BRIP1, Fanconi anemia group J protein, Homo sapiens [Q9BX63]

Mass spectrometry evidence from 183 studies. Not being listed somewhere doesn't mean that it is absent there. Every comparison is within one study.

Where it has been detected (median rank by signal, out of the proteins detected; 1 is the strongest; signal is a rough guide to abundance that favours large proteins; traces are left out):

• blastocyst: no. 790 of 5800 (1 study)
• left atrium: no. 1100 of 5300 (1 study)
• LM2 cells: no. 1400 of 7400 (1 study)
• pheochromocytoma cells: no. 1200 of 3600 (1 study)
• right atrium: no. 1500 of 5300 (1 study)
• D283 Med cells: no. 2200 of 9600 (1 study)
• MCF7 and T47D cells: no. 2100 of 7400 (1 study)
• MAST109 cells: no. 2400 of 8700 (1 study)
• MCF-7 cells: no. 2200 of 6500 (16 studies, middle half 1800 to 3000)
• hCMEC/D3 cells: no. 1600 of 3200 (1 study)
• NALM-6 cells: no. 3000 of 8100 (1 study)
• MM.1S cells: no. 3100 of 8300 (1 study)
• Mast97 cells: no. 3300 of 8700 (1 study)
• OCI-Ly1 cells: no. 3200 of 7900 (1 study)
• T-ALL cells: no. 3100 of 7500 (1 study)
• HUVEC-CS cells: no. 2900 of 5900 (1 study)
• cancer cell lines: no. 3400 of 7300 (1 study)
• embryoid bodies: no. 3800 of 9500 (1 study)
• OE33 cells: no. 2400 of 3700 (1 study)
• MEL202 R625G-DEG cells: no. 3500 of 7900 (1 study)
• RKO cells: no. 3400 of 7000 (1 study)
• U2OS cells: no. 3400 of 7000 (8 studies, middle half 3100 to 3800)
• KBM-7 cells: no. 3500 of 7500 (1 study)
• QH cells: no. 2400 of 3500 (1 study)
• MDA-MB-231-LM2 cells: no. 3200 of 5600 (1 study)
• SH-SY5Y cells: no. 4000 of 8600 (8 studies, middle half 3900 to 4200)
• Flp-In T-REx 293 cells: no. 4000 of 8300 (1 study)
• KCNR cells: no. 4200 of 8700 (1 study)
• MOLT-4 cells: no. 3300 of 5600 (2 studies, 3300 to 3400)
• 22Rv1 cells: no. 3800 of 7300 (1 study)
• Jurkat cells: no. 3800 of 7300 (4 studies, 1700 to 5600)
• Ramos cells: no. 3700 of 6800 (1 study)
• TIG-3 cells: no. 3700 of 6700 (1 study)
• cultured breast cell line: no. 3900 of 6900 (1 study)
• A2780 cells: no. 4000 of 7600 (2 studies, 3400 to 4700)
• HCT116 cells: no. 4300 of 8300 (6 studies, 3700 to 5600)
• MDA-MB-231 cells: no. 3800 of 6400 (5 studies, 2800 to 6100)
• fibroblasts: no. 4000 of 7300 (1 study)
• fibroblasts (Homo sapiens with Murine respirovirus): no. 4000 of 7300 (1 study)
• HEK293 cells: no. 4400 of 8200 (10 studies, middle half 3700 to 4900)
• Flp-In 293 cells: no. 4300 of 7700 (1 study)
• HEK293T cells: no. 4400 of 7600 (13 studies, middle half 4000 to 4700)
• HAP1 cells: no. 4700 of 8600 (3 studies, 4600 to 5100)
• induced pluripotent stem cells: no. 4500 of 7800 (4 studies, 3500 to 4800)
• HEK293 Flp-In cells: no. 4800 of 8400 (1 study)
• HT-29 cells: no. 4500 of 7500 (3 studies, 3100 to 6100)
• K562 cells: no. 4800 of 7900 (2 studies, 4400 to 5300)
• 1321N1 cells: no. 5700 of 11000 (1 study)
• prostate cancer cells: no. 5400 of 9600 (1 study)
• HMC3 cells: no. 4900 of 8100 (2 studies, 4700 to 5100)
• embryonic stem cells: no. 5400 of 9300 (2 studies, 5200 to 5500)
• colon organoids: no. 4800 of 7500 (1 study)
• urothelial cells (Homo sapiens with BK polyomavirus): no. 4900 of 7500 (1 study)
• SEM cells: no. 5200 of 8100 (1 study)
• urothelial cells: no. 5000 of 7500 (1 study)
• A549 cells (Homo sapiens with Influenza A virus): no. 5400 of 8600 (1 study)
• QBI-293 cells: no. 4900 of 7000 (1 study)
• RC-K8 cells: no. 5300 of 7800 (1 study)
• HT-1080 cells: no. 5700 of 8900 (1 study)
• PC-3 cells: no. 5800 of 9000 (1 study)
• LS180 cells: no. 6400 of 11000 (1 study)
• SK-MEL-28 cells: no. 6500 of 11000 (1 study)
• JJN-3 cells: no. 5700 of 8400 (1 study)
• LPS141 cells: no. 5700 of 8200 (1 study)
• BT-20 cells: no. 5600 of 8100 (1 study)
• T-REx-293 cells: no. 6100 of 8900 (1 study)
• foreskin fibroblasts: no. 6100 of 9000 (1 study)
• Merkel cell carcinoma xenograft tumor (Homo sapiens with Mus musculus): no. 6800 of 11000 (1 study)
• Huh7 cells: no. 6600 of 9800 (3 studies, 3800 to 6700)
• iPSC-derived cardiomyocytes: no. 7500 of 11000 (1 study)
• MDA-MB-468 cells: no. 7500 of 11000 (1 study)

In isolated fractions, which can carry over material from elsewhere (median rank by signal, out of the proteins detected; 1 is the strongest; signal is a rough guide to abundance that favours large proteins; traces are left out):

• MCF7 cells, extracellular vesicles: no. 480 of 2600 (1 study)
• MDA-MB-231 cells, mitochondria: no. 590 of 2100 (1 study)
• HEK293 cells, polysome fractions 9-10: no. 800 of 2900 (1 study)
• Jurkat cells, extracellular vesicles: no. 1100 of 4600 (1 study)
• fibroblasts, nucleus (Homo sapiens with Murine respirovirus): no. 1400 of 6600 (1 study)
• fibroblasts, nucleus: no. 1500 of 6600 (1 study)

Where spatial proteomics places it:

• nucleus: U2OS cells, NCI-H1975 cells, Flp-In 293 cells

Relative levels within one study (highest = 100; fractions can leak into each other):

• LCC2 cells 100, MCF7 cells 81, HCC1954 cells 40, HCC70 cells 26, down to SK-BR-3 cells 19
• MCF7 cells 100, CAL-51 cells 35, MDA-MB-157 cells 24, HCC1143 cells 24, down to HCC1419 cells 18
• MDA-MB-231 cells 100, MDA-MB-453 cells 98, HCC2157 cells 88, HCC1599 cells 79, down to SUM185PE cells 52
• RKO cells 100, induced pluripotent stem cells 97, HT-29 cells 55
• MCF7 cells 100, LPS141 cells 32, SK-MEL-147 cells 27, NCI-H1975 cells 25, down to NCI-H2030 cells 15
• MCF7 cells 100, U2OS cells 17, HEK293 cells 7, Jurkat cells 7, down to GAMG cells 2
• fractions of HEK293T cells: whole 100, microsomes 59, REEP5-positive ER membrane vesicles 48

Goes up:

• TGS1 knockdown vs control shRNA [human acute myeloid leukaemia cells]: quantified only in TGS1 knockdown (n=3)
• EBV infection (4 days) vs uninfected [primary B cells isolated from human peripheral blood and cultured]: 4.7× (n=3)
• EBV infection (7 days) vs uninfected [primary B cells isolated from human peripheral blood and cultured]: 3.8× (n=3)
• EBV infection (14 days) vs uninfected [primary B cells isolated from human peripheral blood and cultured]: 2.9× (n=3)
• Sendai virus (8 h) vs uninfected [human fibroblast cells]: 1.3× (n=2)
• MG132 (from 2 h after infection) vs no MG132, in vaccinia virus infection at 12 h [human HFFF-TERT fibroblasts]: 2.2× (n=3)
• 6 h (S phase) vs 0 h after release from palbociclib arrest [human hTERT-RPE-1 cells synchronised with palbociclib]: 1.7× (n=2)
• 10 h (G2) vs 0 h after release from palbociclib arrest [human hTERT-RPE-1 cells synchronised with palbociclib]: 2.2× (n=2)
• 15 h (M/early G1) vs 0 h after release from palbociclib arrest [human hTERT-RPE-1 cells synchronised with palbociclib]: 2.4× (n=2)
• iPSC 201B7 vs parental dermal fibroblasts [human induced pluripotent stem cells 201B7 vs human dermal fibroblasts HDF1388 in culture]: 1.6× (n=3)
• squamous cell carcinoma vs adenocarcinoma [early-stage non-small cell lung cancer tumours]: 1.4× (n=32)
• large cell carcinoma vs adenocarcinoma [early-stage non-small cell lung cancer tumours]: 1.3× (n=22)
• large cell neuroendocrine carcinoma vs adenocarcinoma [early-stage non-small cell lung cancer tumours]: 2× (n=10)
• co-culture with neural progenitor cells vs spheroids alone [human MCF-7 breast cancer cells FACS-sorted from 3D spheroids]: 1.4× (n=4)
• temozolomide for 3 days vs untreated [human U251 glioblastoma cells under continuous temozolomide treatment]: 1.5× (n=5)
• temozolomide for 6 days vs untreated [human U251 glioblastoma cells under continuous temozolomide treatment]: 1.8× (n=5)

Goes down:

• gefitinib (48 h) vs untreated, both with control siRNA [human A431 epidermoid carcinoma cells]: 1.6× (n=3)
• gefitinib (48 h) vs untreated, both with BCL6 siRNA [human A431 epidermoid carcinoma cells]: 1.4× (n=3)
• covalent PIN1 inhibitor CL41 vs DMSO [cultured human cells]: 2× (n=2)
• covalent PIN1 inhibitor CL71 vs DMSO [cultured human cells]: 1.5× (n=2)
• Torin plus ATR inhibitor vs Torin alone [cultured human cells (FamC set)]: 1.4× (n=4)
• Torin plus ATR inhibitor vs Torin alone [cultured human cells (FamB set)]: 1.3× (n=4)
• embryoid body differentiation vs undifferentiated stem cells [embryoid bodies differentiated from human HS980 embryonic stem cells vs human HS980 embryonic stem cells]: 1.3× (n=3)
• 5 µM FRB56 vs untreated [patient-derived GNS166 glioma stem cells cultured as adherent neural stem cell cultures]: 1.7× (n=4)
• gefitinib-resistant HCC827/GR vs parental HCC827 [human HCC827 lung adenocarcinoma cells]: quantified only in HCC827 parental (n=3)
• auxin-induced UPF1 depletion (18 h) vs DMSO [human HCT116 cells with auxin-inducible degron-tagged UPF1]: 2× (n=5)
• auxin-induced UPF1 depletion (24 h) vs DMSO [human HCT116 cells with auxin-inducible degron-tagged UPF1]: 3.1× (n=4)
• hypoxia (1% O2, 1 week) vs normoxia (21% O2) [human HEK293 wild-type cells]: 1.5× (n=3)
• chronic heat stress 39 °C for 1 day vs 37 °C, wild type [human HEK293T cells]: 1.6× (n=3)
• chronic heat stress 39 °C for 4 days vs 37 °C, wild type [human HEK293T cells]: 1.6× (n=3)
• chronic heat stress 39 °C for 1 day vs 37 °C, Hsp90α knockout [human HEK293T cells]: 1.7× (n=3)
• chronic heat stress 39 °C for 4 days vs 37 °C, Hsp90α knockout [human HEK293T cells]: 1.6× (n=3); this study has 2 more such comparisons
• narciclasine (24 h) vs DMSO [human HMC3 microglial cells]: 1.6× (n=3)
• Torin2 (24 h) vs DMSO [human HMC3 microglial cells]: 2.8× (n=3)
• PHD2 and GSTP1 double knockout vs control [human HT29 colorectal cancer cells]: 2.4× (n=3)
• 10 µM DUBTAC A1 (48 h) vs DMSO [human Huh7 cells]: 1.8× (n=3)
• replicative senescent vs proliferative [NP-40-insoluble fraction of human IMR90 lung fibroblasts]: quantified only in Proliferative (n=4)
• replicative senescent vs proliferative, both ATP-supplemented [NP-40-insoluble fraction of human IMR90 lung fibroblasts]: 3× (n=4)
• Inflachromene (5 days) vs untreated [proliferative early-passage human IMR90 lung fibroblasts]: quantified only in untreated (n=3)
• DMAG-17 (3 days) vs untreated [proliferative early-passage human IMR90 lung fibroblasts]: quantified only in untreated (n=3)
• serum starvation (0.01% FBS, 1 day) vs complete medium [proliferative early-passage human IMR90 lung fibroblasts]: quantified only in untreated (n=3)
• hydrogen peroxide (2 h, lysed 24 h later) vs untreated [proliferative early-passage human IMR90 lung fibroblasts]: quantified only in untreated (n=3)
• replicative senescence vs proliferative [human IMR90 lung fibroblasts]: 1.6× (n=4)
• replicative senescence vs proliferative, both treated with 8 uM Bortezomib for 4 h [human IMR90 lung fibroblasts]: 1.7× (n=4)
• induced hepatocytes vs iPSCs, both control [induced hepatocytes differentiated from human iPSCs in culture vs human induced pluripotent stem cells]: quantified only in iPSC control (n=5)
• Ngn2-induced neurons (18 days) vs hiPSCs [human hiPSC-derived Ngn2-induced neurons vs human hiPSCs]: 3.5× (n=2)
• day 4 vs day 0 of neuronal differentiation [H9 human embryonic stem cells differentiating into induced neurons by NGN2 induction]: 1.6× (n=2)
• day 6 vs day 0 of neuronal differentiation [H9 human embryonic stem cells differentiating into induced neurons by NGN2 induction]: 1.5× (n=2)
• day 8 vs day 0 of neuronal differentiation [H9 human embryonic stem cells differentiating into induced neurons by NGN2 induction]: 1.9× (n=2)
• day 10 vs day 0 of neuronal differentiation [H9 human embryonic stem cells differentiating into induced neurons by NGN2 induction]: 1.9× (n=2)
• day 12 vs day 0 of neuronal differentiation [H9 human embryonic stem cells differentiating into induced neurons by NGN2 induction]: 2× (n=2)
• day 7 of neuronal induction vs undifferentiated iPSCs [human iPSC-derived cells carrying doxycycline-inducible NGN2, cultured feeder-free]: quantified only in iPSC (n=3)
• day 14 of neuronal induction vs undifferentiated iPSCs [human iPSC-derived cells carrying doxycycline-inducible NGN2, cultured feeder-free]: quantified only in iPSC (n=3)
• day 17 of differentiation vs day 0 iPSCs [human Ff-I01 iPSCs differentiated into hepatocyte-like cells in 2D culture]: 11× (n=2)
• day 21 of differentiation vs day 0 iPSCs [human Ff-I01 iPSCs differentiated into hepatocyte-like cells in 2D culture]: 28× (n=3)
• STARD7 shRNA knockdown vs control shRNA [human MCF7 breast cancer cells]: 2.2× (n=3)
• tamoxifen-resistant (TAMR) vs parental, both serum-starved and unstimulated [human MCF7 breast cancer cells]: 2.3× (n=3)
• palbociclib (7 days) vs DMSO, in serum-containing medium [human MDA-MB-231 breast cancer cells]: 2.1× (n=2)
• palbociclib (7 days) vs DMSO, serum-free medium for the last 24 h [human MDA-MB-231 breast cancer cells]: 2× (n=3)
• palbociclib (24 h) vs DMSO [human MM.1S multiple myeloma cells]: 1.9× (n=2)
• YKL-06-102 (24 h) vs DMSO [human MM.1S multiple myeloma cells]: 1.7× (n=2)
• E14 (1 µM, 18 h) vs DMSO [human MM.1S multiple myeloma cells]: 2× (n=4)
• ALKAL2 with lorlatinib vs ALKAL2 alone, 24 h [human NB1 neuroblastoma cells]: 1.5× (n=2)
• IFN-γ (48 h) vs no IFN-γ, both with negative control siRNA [human NCI-H1944 lung adenocarcinoma cells]: 1.5× (n=3)
• IFN-γ (48 h) vs no IFN-γ, both with PTP4A1 siRNA [human NCI-H1944 lung adenocarcinoma cells]: 1.7× (n=3)
• doxycycline-induced CDS2 knockout vs DMSO vehicle [human OMM2.5 uveal melanoma cells expressing Cas9 with a doxycycline-inducible CDS2 sgRNA]: 2.2× (n=3)
• RMC-7977 (24 h) vs DMSO [human PANC-1 pancreatic cancer cells]: 1.9× (n=3)
• RMC-7977 (168 h) vs DMSO [human PANC-1 pancreatic cancer cells]: 3.3× (n=3)
• 5 uM brequinar (24 h) vs DMSO [human PaTu-8988T pancreatic cancer cells]: 1.7× (n=3)
• compound T (48 h) vs DMSO [human PC3 cells]: quantified only in PC3 DMSO (n=3)
• FT671 vs DMSO, undifferentiated [human SH-SY5Y neuroblastoma cells]: 2× (n=3)
• hypoxia vs normoxia, both at pH 6.4 [human SW1222 colorectal cancer cells]: 2.4× (n=3)
• acidic pH 6.4 vs pH 7.4, both in hypoxia [human SW1222 colorectal cancer cells]: 3× (n=3)
• 2% DMSO vs N2B27 medium without DMSO [human naive pluripotent stem cells differentiated in 2D culture toward trophectoderm]: 1.6×
• 1 nM R1881 for 28 h vs DMSO [human VCaP prostate cancer cells after 2 days in hormone-deprived medium]: 1.8× (n=3)

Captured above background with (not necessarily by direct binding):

• BRD9-TurboID vs mCherry-TurboID control [streptavidin pull-downs of biotinylated proteins from human A549 cells expressing BRD9-TurboID vs streptavidin pull-downs of biotinylated proteins from human A549 cells expressing mCherry-TurboID]: 3.7× (n=3)
• BirA*-TLK2 pull-down vs BirA* alone [streptavidin pull-downs of biotinylated proteins from human AD-293 cells transiently expressing BirA* fusions, grown with biotin]: 3.8× (n=9)
• RAF1 catalytic domain-TurboID vs GFP-TurboID, both in full medium [streptavidin pull-downs of biotinylated proteins from human cells with doxycycline-inducible TurboID fusions]: 2.1× (n=3)
• RAF1 catalytic domain-TurboID vs GFP-TurboID, both serum starved for 20 h [streptavidin pull-downs of biotinylated proteins from human cells with doxycycline-inducible TurboID fusions]: 2.5× (n=3)
• RAF1 catalytic domain-TurboID vs GFP-TurboID, both amino acid starved for 30 min [streptavidin pull-downs of biotinylated proteins from human cells with doxycycline-inducible TurboID fusions]: 2.2× (n=3)
• BirA*-FTO pull-down vs NLS-BirA* [streptavidin BioID pull-downs from human HEK293 T-REx Flp-In cells]: 2.5× (n=4)
• METTL3-BirA* (C-terminal) pull-down vs BirA* alone [streptavidin BioID pull-downs from human HEK293 T-REx Flp-In cells]: 3× (n=4)
• METTL3-BirA* (C-terminal) pull-down vs NLS-BirA* [streptavidin BioID pull-downs from human HEK293 T-REx Flp-In cells]: 3× (n=4)
• BirA*-METTL3 (N-terminal) pull-down vs NLS-BirA* [streptavidin BioID pull-downs from human HEK293 T-REx Flp-In cells]: 2.1× (n=4)
• BirA-ADAR1 p110 EAA mutant vs BirA-GFP, untreated [BioID proximity-labeling pull-downs from human Flp-In T-REx 293 cells]: quantified only in p110 EAA untreated (n=3)
• BirA-ADAR1 p110 EAA mutant vs BirA-GFP, both interferon alpha 2a treated [BioID proximity-labeling pull-downs from human Flp-In T-REx 293 cells]: quantified only in p110 EAA IFN (n=3)
• TurboID-PARP7 pull-down vs parental cells without TurboID [streptavidin pull-downs of biotinylated proteins from human HAP1 cells]: quantified only in TurboID-PARP7 (n=3)
• TurboID-SCAPER pull-down vs untagged cells, both with combretastatin A4 [streptavidin pull-downs of biotinylated proteins from human Flp-In T-REx HEK293 cells]: 4.4× (n=2)
• BioID2-RPA1 pull-down vs parental cells without bait, untreated [streptavidin pull-downs of biotinylated proteins from human HEK293 Flp-In T-REx cells]: quantified only in RPA1 untreated (n=3)
• BioID2-RPA3 pull-down vs parental cells without bait, untreated [streptavidin pull-downs of biotinylated proteins from human HEK293 Flp-In T-REx cells]: quantified only in RPA3 untreated (n=3)
• tLT330-BirA*Flag pull-down vs BirA*Flag alone [streptavidin pull-downs from human HEK293 cells]: 3.5× (n=3)
• eGFP-FAN1 pull-down vs parental cells without GFP-FAN1 [GFP-Trap pull-downs from nuclear-enriched extracts of human HEK293 Flp-In T-REx cells]: quantified only in eGFP-FAN1 bait (n=4)
• CPOX-HA pull-down vs mock [anti-HA pull-downs from human HEK293 cells]: quantified only in CPOX-HA (n=4)
• nucleosome pull-down vs empty beads [streptavidin-bead pull-downs from human HEK293T cell lysate]: quantified only in nucleosome (n=3)
• chromatosome (unmodified H1.2) pull-down vs empty beads [streptavidin-bead pull-downs from human HEK293T cell lysate]: quantified only in chromatosome unmodified (n=3)
• ZNF746 miniTurbo pull-down (DMSO) vs NLS-miniTurbo control [streptavidin pull-downs of biotinylated proteins from human HEK293T cells expressing miniTurbo fusions]: 3.8× (n=3)
• wild-type BRIP1 bait pull-down vs no-bait control, both etoposide-treated [anti-FLAG pull-downs from human MCF10A cells]: quantified only in BRIP1 WT (n=3)
• BRIP1 A745T bait pull-down vs no-bait control, both etoposide-treated [anti-FLAG pull-downs from human MCF10A cells]: quantified only in BRIP1 A745T (n=3)
• BRCA1 lacking exon 11 pull-down vs empty vector pull-down [anti-TY-1 pull-downs from human RPE1 hTERT TP53-/- BRCA1-/- cells with dox-inducible BRCA1 constructs]: quantified only in BRCA1 delta11 (n=3)
• endogenous BRCA1-TY-1 pull-down vs untagged cells, both not irradiated [anti-TY-1 pull-downs from human RPE1 hTERT TP53-/- cells, untagged or with endogenous BRCA1-TY-1]: quantified only in BRCA1-TY no IR (n=3)
• TurboID-CSN5 with biotin vs without biotin [streptavidin pull-downs from human RPMI8226 cells expressing TurboID-CSN5]: quantified only in biotin (n=3)
• NS5 BioID vs negative control [BioID proximity-labelled proteins from human T-REx HEK293 cells]: 6.6× (n=4)
• TurboID-RPA2 with blue light vs TurboID-mCherry-Cry2 with blue light [streptavidin pull-downs of biotinylated proteins from human U-2 OS cells expressing TurboID-RPA2-mCherry-Cry2 vs streptavidin pull-downs of biotinylated proteins from human U-2 OS cells expressing TurboID-mCherry-Cry2]: quantified only in RPA2 light (n=6, technical repeats)
• myc-BirA*-TLE1 proximity labelling vs myc-BirA* alone [streptavidin pull-downs from human U2OS cells expressing myc-BirA* constructs]: 2.2× (n=2)
• myc-BirA*-TLE3 proximity labelling vs myc-BirA* alone [streptavidin pull-downs from human U2OS cells expressing myc-BirA* constructs]: 3.2× (n=2)

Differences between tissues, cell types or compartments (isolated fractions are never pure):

• nuclear fraction vs cytoplasmic fraction [Homo sapiens HEK293F cells]: 4× higher (n=4)
• microsomes vs cell lysate [human HEK293T cells expressing cleavable epitope-tagged REEP5]: 1.7× lower (n=3)
• microsomes vs cell lysate [human HEK293T cells expressing cleavable epitope-tagged SEC61b]: 1.7× lower (n=3)
• HT-29 cells vs iPSCs [Homo sapiens]: 1.7× lower (n=3)
• 100,000 g pellet vs 10,000 g pellet [extracellular vesicles from conditioned medium of human Jurkat cells]: quantified only in 10K pellet (n=3)

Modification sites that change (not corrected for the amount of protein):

• S1032 phosphorylation (Q9BX63): USP7 inhibitor (4 h) vs untreated [human retinal pigment epithelial cells]: 1.3× lower (n=2)
• S1032 phosphorylation (Q9BX63): okadaic acid vs untreated [human retinal pigment epithelial cells]: 1.6× lower (n=3)
• S1032 phosphorylation (Q9BX63): DYRK1B-SFB overexpression (doxycycline, 36 h) vs DYRK1B control line [human RPE1 epithelial cells]: 1.5× lower (n=2)
• S1032 phosphorylation (Q9BX63): DYRK1A(WT)-SFB overexpression vs parental [human RPE-1 retinal pigment epithelial cells]: 2.3× lower (n=4)
• S1032 phosphorylation (Q9BX63): kinase-dead DYRK1A(K188R)-SFB vs wild-type DYRK1A-SFB overexpression [human RPE-1 retinal pigment epithelial cells]: 2.2× higher (n=4)
• S1181 phosphorylation (Q9BX63): 10% serum (10 min) vs untreated [human MIA PaCa-2 cells]: 9.5× higher (n=4)
• S1237 phosphorylation (Q9BX63): orthochromatic stage vs polychromatophilic stage [FACS-sorted erythroid cells from in vitro differentiation of human CD34+ hematopoietic stem and progenitor cells]: 5.3× lower (n=4)
• S1237 phosphorylation (Q9BX63): vvDD-IL2 vaccinia virus infection vs mock [human PANC-1 pancreatic carcinoma cells]: 2.1× lower (n=4)
• S1237 phosphorylation (Q9BX63): 10 µM ALGERNON (72 h) vs untreated [human U251 glioblastoma cells]: 1.5× higher (n=4)
• S1239 phosphorylation (Q9BX63): 8 days vs 0 min of differentiation [human pluripotent stem cells differentiating into cerebral organoids]: 1.5× lower (n=4)
• S128 phosphorylation (Q9BX63): vvDD-IL2 vaccinia virus infection vs mock [human PANC-1 pancreatic carcinoma cells]: 1.9× lower (n=4)
• S128 phosphorylation (Q9BX63): copanlisib plus subasumstat (24 h) vs vehicle control (24 h) [human pancreatic ductal adenocarcinoma cells]: 1.7× lower (n=3)
• S197 phosphorylation (Q9BX63): 30 min anti-IgM stimulation vs unstimulated, both with DMSO solvent [human BL-2 Burkitt lymphoma cells]: 3.5× higher (n=2)
• S197 phosphorylation (Q9BX63): bFGF (50 ng/ml, 5 min) vs PBS, both with DMSO pretreatment [human D425 medulloblastoma cells]: 1.3× higher (n=3)
• S197 phosphorylation (Q9BX63): DYRK1A(WT)-SFB overexpression vs parental [human RPE-1 retinal pigment epithelial cells]: 2.6× lower (n=4)
• S197 phosphorylation (Q9BX63): kinase-dead DYRK1A(K188R)-SFB vs wild-type DYRK1A-SFB overexpression [human RPE-1 retinal pigment epithelial cells]: 3.1× higher (n=4)
• S204 phosphorylation (Q9BX63): 10% serum (10 min) vs untreated [human ML-1 cells]: 1.8× lower (n=4)
• S206 phosphorylation (Q9BX63): 10% serum (10 min) vs untreated [human BT-474 cells]: 2.2× lower (n=4)
• S206 phosphorylation (Q9BX63): 10% serum (10 min) vs untreated [human DLD-1 cells]: 2.8× lower (n=4)
• S206 phosphorylation (Q9BX63): 10 µM ALGERNON (72 h) vs untreated [human U251 glioblastoma cells]: 1.8× higher (n=4)
• S226 phosphorylation (Q9BX63): MRTX1257 (24 h) vs DMSO [human NCI-H358 lung cancer cells]: 1.5× lower (n=4)
• S956 phosphorylation (Q9BX63): 30 min anti-IgM stimulation vs unstimulated, both with DMSO solvent [human BL-2 Burkitt lymphoma cells]: 1.7× lower (n=2)
• S990 phosphorylation (Q9BX63): orthochromatic stage vs polychromatophilic stage [FACS-sorted erythroid cells from in vitro differentiation of human CD34+ hematopoietic stem and progenitor cells]: 2.5× lower (n=4)
• S990 phosphorylation (Q9BX63): vvDD-IL2 vaccinia virus infection vs mock [human PANC-1 pancreatic carcinoma cells]: 1.5× lower (n=4)
• S990 phosphorylation (Q9BX63): DYRK1A(WT)-SFB overexpression vs parental [human RPE-1 retinal pigment epithelial cells]: 1.9× lower (n=4)
• S990 phosphorylation (Q9BX63): kinase-dead DYRK1A(K188R)-SFB vs wild-type DYRK1A-SFB overexpression [human RPE-1 retinal pigment epithelial cells]: 1.6× higher (n=4)
• T113 phosphorylation (Q9BX63): DYRK1B-SFB overexpression (doxycycline, 36 h) vs DYRK1B control line [human RPE1 epithelial cells]: 2.2× lower (n=2)
• T113 phosphorylation (Q9BX63): DYRK1A(WT)-SFB overexpression vs parental [human RPE-1 retinal pigment epithelial cells]: 1.5× lower (n=4)